== CTHT_0024350 (NADH-ubiquinone oxidoreductase B15 subunit) in Chaetomium thermophilum ==

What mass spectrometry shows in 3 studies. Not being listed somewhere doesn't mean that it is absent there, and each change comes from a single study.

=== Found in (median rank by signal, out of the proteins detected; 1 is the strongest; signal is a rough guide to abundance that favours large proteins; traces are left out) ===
- cultured cells; rank 1300 of 5000 (1 study)
- mycelium; rank 1800 of 3700 (1 study)

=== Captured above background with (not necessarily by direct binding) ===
- anti-FLAG pull-downs from Chaetomium thermophilum membranes | SND3-TwinStrep/CCDC47-FLAG pull-down vs wild-type control pull-down | quantified only in SND3/CCDC47 IP (n=4)
- ribosome-pellet fraction of anti-FLAG pull-downs from Chaetomium thermophilum membranes | SND3-TwinStrep/CCDC47-FLAG pull-down vs wild-type control pull-down, both in the ribosome-pellet fraction | quantified only in SND3/CCDC47 pellet (n=4)